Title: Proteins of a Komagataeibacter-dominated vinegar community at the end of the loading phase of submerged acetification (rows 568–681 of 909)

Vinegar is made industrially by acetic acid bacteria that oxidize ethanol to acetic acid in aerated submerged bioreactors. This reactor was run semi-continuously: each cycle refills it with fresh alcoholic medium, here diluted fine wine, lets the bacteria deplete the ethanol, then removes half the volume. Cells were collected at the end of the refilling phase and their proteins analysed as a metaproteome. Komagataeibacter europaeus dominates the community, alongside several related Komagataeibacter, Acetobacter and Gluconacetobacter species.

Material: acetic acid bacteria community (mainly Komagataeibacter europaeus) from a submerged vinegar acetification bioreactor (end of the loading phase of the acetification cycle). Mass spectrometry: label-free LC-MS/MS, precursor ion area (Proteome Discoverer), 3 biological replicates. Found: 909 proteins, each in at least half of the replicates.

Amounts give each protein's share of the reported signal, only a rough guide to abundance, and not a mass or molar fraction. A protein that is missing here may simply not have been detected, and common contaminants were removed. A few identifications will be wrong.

prfB – Peptide chain release factor 2 [A0A318MWJ0] from Commensalibacter melissae; 0.021%, seen in 2 of 3
Geu3261_0043_068 – Cysteine desulfurase [A0A0D6PZ11]; 0.021%
KOEU_09300 – Secreted protein [A0A0M0EK57]; 0.02%, seen in 2 of 3
Geu3261_0035_098 – Periplasmic serine endoprotease DegP-like [A0A0D6PZ12]; 0.02%, seen in 2 of 3
KOEU_23590 – Uncharacterized protein [A0A0M0EFU7]; 0.02%, seen in 2 of 3
pdxH – Pyridoxine/pyridoxamine 5'-phosphate oxidase [A0A2V4REF8]; 0.02%
Geu3261_0156_036 – ABC transporter [A0A0D6Q1R9]; 0.02%
Geu3261_0052_075 – Molybdopterin molybdenumtransferase [A0A0D6PY38]; 0.02%
ilvH – Acetohydroxyacid synthase isozyme III small regulatory subunit [A0A068Q7E3]; 0.02%
CIW82_14590 – Succinate-semialdehyde dehydrogenase [A0A291PK26] from Acetobacter tropicalis; 0.02%, seen in 2 of 3
zwf – Glucose-6-phosphate 1-dehydrogenase [A0A318PV99] from Gluconacetobacter entanii; 0.02%, seen in 2 of 3
KOEU_13500 – Phthiotriol/phenolphthiotriol dimycocerosates methyltransferase [A0A0M0EIF0]; 0.02%
Geu3261_0029_033 – Thioredoxin reductase [A0A0D6PW39]; 0.02%, seen in 2 of 3
Geu3261_0156_021 – Phosphoglycolate phosphatase [A0A0D6Q1Q5]; 0.02%
Geu3261_0133_023 – Alanine racemase [A0A0D6Q0Z9]; 0.02%
Geu3261_0014_024 – Cysteine synthase A [A0A0D6PWL6]; 0.02%
dld – Quinone-dependent D-lactate dehydrogenase [A0A0D6Q1R2]; 0.02%
KOEU_02410 – YciI-like protein [A0A0M0EM18]; 0.019%
proC – Pyrroline-5-carboxylate reductase [A0A0D6Q084]; 0.019%
estB – Esterase EstB [A0A0M0EM06]; 0.019%, seen in 2 of 3
pgl3 – 6-phosphogluconolactonase [A0A0M0EG86]; 0.019%, seen in 2 of 3
KOEU_23320 – Glutathione S-transferase [A0A0M0EFS1]; 0.019%, seen in 2 of 3
MSKU9_1923 – Dipeptidase [A0A4P5P437]; 0.019%
Geu3261_0035_108 – Trehalase [A0A0D6PZ21]; 0.018%, seen in 2 of 3
Geu3261_0052_089 – Enoyl-(Acyl carrier protein) reductase/2-nitropropane dioxygenase [A0A0D6PYJ4]; 0.018%, seen in 2 of 3
thyX – Flavin-dependent thymidylate synthase [A0A0D6Q2M9]; 0.018%
edd – Phosphogluconate dehydratase [A0A0D6Q0A8]; 0.018%
glyQ – Glycine--tRNA ligase alpha subunit [A0A0D6Q8C7]; 0.018%
tal – Transaldolase [A0A060QGM6] from Asaia bogorensis; 0.018%, seen in 2 of 3
Geu3261_0053_022 – LUD_dom domain-containing protein [A0A0D6Q075]; 0.017%
yrrB – TPR repeat-containing protein YrrB [A0A0M0EI32]; 0.017%
Geu3261_0004_005 – Metal-dependent carboxypeptidase [A0A0D6PWS7]; 0.017%
Gxy13693_003_054 – Processing protease protein M16 [A0A0D6Q4L5]; 0.017%
ros2 – Transcriptional regulatory protein ros [A0A0M0EK70]; 0.017%, seen in 2 of 3
rplT – 50S ribosomal protein L20 [A0A149RIR6] from Acetobacter malorum; 0.017%, seen in 2 of 3
noc – Nucleoid occlusion protein [A0A0M0EDP0]; 0.017%, seen in 2 of 3
lexA – LexA repressor [A0A0D6PZC4]; 0.017%
ilvI – Acetolactate synthase [A0A068Q6W1]; 0.017%
Geu3261_0229_014 – ATP-dependent Clp protease ATP-binding subunit ClpA [A0A0D6Q2N1]; 0.017%
kdsA – 2-dehydro-3-deoxyphosphooctonate aldolase [A0A0D6PWI7]; 0.017%
xseA – Exodeoxyribonuclease 7 large subunit [A0A0D6PYS8]; 0.017%
rplA – 50S ribosomal protein L1 [A0A0D6PWU5]; 0.017%
Geu3261_0004_073 – Ring-hydroxylating dioxygenase ferredoxin subunit [A0A0D6PV27]; 0.017%
KOEU_14020 – DUF1134 domain-containing protein [A0A0M0EIM6]; 0.017%
CFR76_07230 – Polyol:NADP oxidoreductase [A0A2V4RMG5]; 0.017%, seen in 2 of 3
glmM – Phosphoglucosamine mutase [A0A0D6PVS6]; 0.017%
icd – Isocitrate dehydrogenase [A0A347WB22]; 0.017%
Geu3261_0180_004 – Malate dehydrogenase [A0A0D6Q1J4]; 0.017%
Geu3261_0053_054 – Metallo-beta-lactamase [A0A0D6PYV9]; 0.017%, seen in 2 of 3
xdhB – Xanthine dehydrogenase molybdopterin binding subunit [A0A2V4S3R5]; 0.017%
KOEU_16840 – HTH merR-type domain-containing protein [A0A0M0EHH3]; 0.017%, seen in 2 of 3
Geu3261_0141_009 – Nuclease [A0A0D6Q0J5]; 0.017%
Geu3261_0169_001 – Iron-sulfur (Fe-S) oxidoreductase [A0A0D6Q1A8]; 0.016%, seen in 2 of 3
KOEU_02430 – EcsC protein family protein [A0A0M0ELV3]; 0.016%
Geu3261_0062_008 – tRNA/rRNA cytosine-C5-methylase [A0A0D6PYT1]; 0.016%, seen in 2 of 3
hisS – Histidine--tRNA ligase [A0A0M0EL51]; 0.016%
KOEU_12230 – SCO1/SenC [A0A0M0EJE7]; 0.016%, seen in 2 of 3
era – GTPase Era [A0A0M0EIB4]; 0.015%
ribE2 – Riboflavin synthase [A0A0M0EKA3]; 0.015%
Geu3261_0134_021 – ABM domain-containing protein [A0A0D6Q0P8]; 0.015%
Geu3261_0138_004 – DNA repair protein RecN [A0A0D6Q2N5]; 0.015%
Geu3261_0052_107 – Cobalamin biosynthesis cobaltochelatase cobT subunit [A0A0D6Q033]; 0.015%, seen in 2 of 3
Geu3261_0045_008 – 50S ribosomal protein L21 [A0A0D6PZQ7]; 0.015%
osmC – Peroxiredoxin OsmC [A0A0M0EL38]; 0.015%
Gxy13693_032_017 – Diguanylate cyclase/phosphodiesterase [A0A0D6Q8B8]; 0.015%, seen in 2 of 3
Geu3261_0156_054 – Acetolactate synthase large subunit [A0A0D6Q3C6]; 0.015%
pxpA – 5-oxoprolinase subunit A [A0A0M0EIW4]; 0.015%, seen in 2 of 3
lptD2 – LPS-assembly protein LptD [A0A0M0EIF1]; 0.015%, seen in 2 of 3
yqjI2 – Transcriptional regulator YqjI [A0A0M0EGJ2]; 0.015%
Geu3261_0035_088 – Chromosome partitioning nuclease protein ParB [A0A0D6PZ01]; 0.015%, seen in 2 of 3
dxr – 1-deoxy-D-xylulose 5-phosphate reductoisomerase [F3SB47] from Gluconacetobacter sp. SXCC-1; 0.015%, seen in 2 of 3
smc – Chromosome partition protein Smc [A0A0D6PZH1]; 0.015%
murA – UDP-N-acetylglucosamine 1-carboxyvinyltransferase [A0A0D6PZU4]; 0.015%
AD928_01770 – Antitoxin Xre/MbcA/ParS-like toxin-binding domain-containing protein [A0A149QUL8] from Acetobacter cerevisiae; 0.015%, seen in 2 of 3
addA – ATP-dependent helicase/nuclease subunit A [A0A0M0EI77]; 0.015%
CFR77_14625 – Acetyltransferase [A0A318QDB1]; 0.015%
hpf – Ribosome hibernation promoting factor [W5Y5J8]; 0.015%, seen in 2 of 3
Geu3261_0003_018 – Glutathione S-transferase [A0A0D6PW00]; 0.014%
GLUCOINTEAF2_0203675 – Sporulation initiation inhibitor protein [A0A0N1FBJ6]; 0.014%
Geu3261_0169_010 – Osmotically inducible peroxiredoxin OsmC [A0A0D6Q3N3]; 0.014%
Geu3261_0018_021 – Methyltransferase [A0A0D6PVE9]; 0.014%
ligA – DNA ligase [A0A0D6Q0E2]; 0.014%
AD945_02255 – Phosphopantetheine--protein transferase [A0A149TMG0] from Gluconobacter albidus; 0.014%
thiE – Thiamine-phosphate synthase [A0A0D6Q202]; 0.014%, seen in 2 of 3
C7453_103128 – Alcohol dehydrogenase (Cytochrome c) [A0A370G4E1] from Gluconacetobacter liquefaciens; 0.014%, seen in 2 of 3
lpxA – Acyl-[acyl-carrier-protein]--UDP-N-acetylglucosamine O-acyltransferase [A0A0M0EIE7]; 0.014%
Geu3261_0068_009 – PEP_hydrolase domain-containing protein [A0A0D6Q072]; 0.014%
KOEU_07980 – dITP/XTP pyrophosphatase [A0A0M0EJU7]; 0.014%
Geu3261_0087_013 – Nicotinate-nucleotide pyrophosphorylase [A0A0D6Q003]; 0.014%, seen in 2 of 3
Geu3261_0068_017 – Protein-L-isoaspartate (D-aspartate) O-methyltransferase [A0A0D6PZC7]; 0.014%
KOEU_03520 – Putative oxidoreductase [A0A0M0EM94]; 0.013%, seen in 2 of 3
KOEU_31470 – DUF815 domain-containing protein [A0A0M0EDL5]; 0.013%, seen in 2 of 3
CFR80_15815 – 2-dehydropantoate 2-reductase [A0A318QKR8]; 0.013%
GLUCOINTEAF2_0203681 – 2-oxoglutarate-dependent ethylene/succinate-forming enzyme [A0A0N1N7M8]; 0.013%, seen in 2 of 3
Geu3261_0004_067 – 3-hydroxyisobutyrate dehydrogenase [A0A0D6PVG5]; 0.013%
rluB – Pseudouridine synthase [A0A0M0EK06]; 0.013%, seen in 2 of 3
H845_2971 [W5YCI2]; 0.013%
Geu3261_0127_001 – Oxidoreductase [A0A0D6Q0T4]; 0.013%
guaA – GMP synthase [glutamine-hydrolyzing] [A0A2S3W308] from Novacetimonas maltaceti; 0.013%
rbfA – Ribosome-binding factor A [A0A1U9RLR9]; 0.013%
Geu3261_0035_030 – Nucleotide-binding protein Geu3261_0035_030 [A0A0D6PX95]; 0.013%
ptrA1 – Protease 3 [A0A0M0ELY8]; 0.013%
hflX – GTPase HflX [A0A0D6Q2M3]; 0.013%, seen in 2 of 3
ribBA – Multifunctional fusion protein [A0A0M0EKB4]; 0.013%
Geu3261_0052_061 – Uncharacterized protein [A0A0D6PZB1]; 0.013%
Geu3261_0127_007 – Anaphase-promoting complex subunit 4-like WD40 domain-containing protein [A0A0D6Q0F3]; 0.013%
acsA – Acetyl-coenzyme A synthetase [A0A0M0EEL9]; 0.013%
sacC – Levanase [A0A0M0EHI6]; 0.013%
Geu3261_0160_020 – Siroheme synthase [A0A0D6Q2U9]; 0.013%
metC – Cystathionine beta-lyase [A0A2Z5WGL8]; 0.013%
Geu3261_0127_024 – RNA methyltransferase [A0A0D6Q2C6]; 0.012%
thrB – Homoserine kinase [A0A0D6PZL1]; 0.012%
shc1 – Squalene--hopene cyclase [A0A0M0EMK8]; 0.012%
Geu3261_0061_003 – YNCE-like beta-propeller domain-containing protein [A0A0D6Q0L5]; 0.012%, seen in 2 of 3